Blood plasma proteins in broiler chickens with severe necrotic enteritis compared with unchallenged controls

Necrotic enteritis is an intestinal disease of poultry caused by toxin-producing Clostridium perfringens, usually alongside predisposing factors such as coccidial infection. Plasma was sampled from the broilers with the most severe intestinal lesions after challenge and from unchallenged control birds. The aim was to find blood proteins that reflect gut damage and could serve as diagnostic markers.

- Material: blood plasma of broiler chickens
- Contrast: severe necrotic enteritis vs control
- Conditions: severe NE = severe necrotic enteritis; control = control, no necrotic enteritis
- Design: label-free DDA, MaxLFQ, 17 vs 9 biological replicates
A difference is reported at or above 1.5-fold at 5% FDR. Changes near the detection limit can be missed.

Of 193 proteins tested, 25 were higher and 25 lower in “severe NE” than in “control”.

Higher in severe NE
- CP, Uncharacterized protein: 11x, q=3e-08
- C6, Sixth complement component: 4.3x, q=6e-08
- CFD, Peptidase S1 domain-containing protein: 3.4x, q=6e-08
- DMBT1L, Uncharacterized protein: 3.2x, q=0.0004
- SPIA3, SERPIN domain-containing protein: 3.1x, q=0.0001
- ogchi, Alpha-1-acid glycoprotein: 2.8x, q=0.0007
- C1R, Complement subcomponent C1r: 2.8x, q=8e-05
- C1S, Uncharacterized protein: 2.7x, q=0.001
- MBL, Mannose-binding protein: 2.7x, q=0.002
- C8A, Uncharacterized protein: 2.3x, q=8e-05
- C8B, Complement component C8 beta chain: 2.1x, q=4e-06
- MST1, Uncharacterized protein: 2x, q=0.02
- LOC423629, Uncharacterized protein: 2x, q=0.05
- PTGDS, Lipocln_cytosolic_FA-bd_dom domain-containing protein: 1.9x, q=0.05
- ANPEP, Aminopeptidase Ey: 1.9x, q=0.007
- VCAM1, Uncharacterized protein: 1.9x, q=0.03
- LOC419851, Uncharacterized protein: 1.8x, q=4e-05
- F5, Uncharacterized protein: 1.7x, q=0.02
- FBLN1, Fibulin-1: 1.7x, q=0.05
- A2ML4, Uncharacterized protein: 1.7x, q=0.002
- CPB2, Peptidase_M14 domain-containing protein: 1.6x, q=0.02
- B2M, Beta-2-microglobulin: 1.6x, q=0.03
- ATRN, Uncharacterized protein: 1.6x, q=0.02
- LOC428593, Plasminogen: 1.5x, q=0.006
- A0A3Q2TZ57, Ig-like domain-containing protein: 1.5x, q=0.03

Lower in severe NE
- SPIA4, SERPIN domain-containing protein: 3.2x, q=6e-07
- APOA4, Uncharacterized protein: 2.8x, q=2e-05
- SPIA9, SERPIN domain-containing protein: 2.7x, q=0.05
- COL1A1, Collagen alpha-1(I) chain: 2.7x, q=0.0002
- TGFBI, Transforming growth factor-beta-induced protein ig-h3: 2.4x, q=0.0002
- AHSG, Uncharacterized protein: 2.4x, q=0.001
- COL5A1, Fibrillar collagen NC1 domain-containing protein: 2.3x, q=0.006
- C1QTNF3, C1q domain-containing protein: 2.2x, q=0.002
- F1NEQ4, A2M_recep domain-containing protein: 2.1x, q=0.0008
- COL9A1, Collagen alpha-1(IX) chain: 1.9x, q=0.02
- TNC, Tenascin: 1.9x, q=0.02
- APOA1, Apolipoprotein A-I: 1.9x, q=3e-05
- ALB, Albumin: 1.8x, q=0.0001
- TTR, Transthyretin: 1.8x, q=0.007
- F1NI07, Insulin like growth factor binding protein acid labile subunit: 1.8x, q=0.001
- A0A3Q2TZA4, A2M_recep domain-containing protein: 1.8x, q=0.01
- HRG, Uncharacterized protein: 1.7x, q=0.001
- FETUB, Uncharacterized protein: 1.7x, q=0.0001
- LUM, Lumican: 1.7x, q=0.0007
- P20763, Ig lambda chain C region: 1.6x, q=0.03
- A0A3Q2UKP2, MG2 domain-containing protein: 1.6x, q=0.02
- A0A3Q2U8K0, Uncharacterized protein: 1.6x, q=0.02
- GPX3, Uncharacterized protein: 1.5x, q=0.01
- LOC429249, Uncharacterized protein: 1.5x, q=0.009
- GPI, Glucose-6-phosphate isomerase: 1.5x, q=0.03

The raised proteins form a classic acute-phase and innate immune signature: ceruloplasmin, alpha-1-acid glycoprotein, mannose-binding protein, factor D and several complement components (C1r, C1s, C6, C8). Albumin, transthyretin, apolipoprotein A-I and fetuins fall, as negative acute-phase proteins do during inflammation, together with several collagens and other matrix proteins.